Title: FGFR1OP, FGFR1 oncogene partner in Homo sapiens

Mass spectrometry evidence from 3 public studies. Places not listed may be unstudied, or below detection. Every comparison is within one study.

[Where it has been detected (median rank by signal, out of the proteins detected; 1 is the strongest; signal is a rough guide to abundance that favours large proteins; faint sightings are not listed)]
- NALM-6 cells — no. 4600 of 8100 (1 study)

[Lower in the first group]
- day 59 duct-like organoids vs day 13 pancreatic progenitors, in pancreatic cells differentiated in vitro from human embryonic stem cell line HUES8: 1.6x (n=3)

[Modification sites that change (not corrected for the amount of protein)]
- S155 phosphorylation (A0A087WV25): DYRK1A(WT)-SFB overexpression vs parental, in human RPE-1 retinal pigment epithelial cells: 1.4x lower (n=4)
- S155 phosphorylation (A0A087WV25): kinase-dead DYRK1A(K188R)-SFB vs wild-type DYRK1A-SFB overexpression, in human RPE-1 retinal pigment epithelial cells: 1.4x higher (n=4)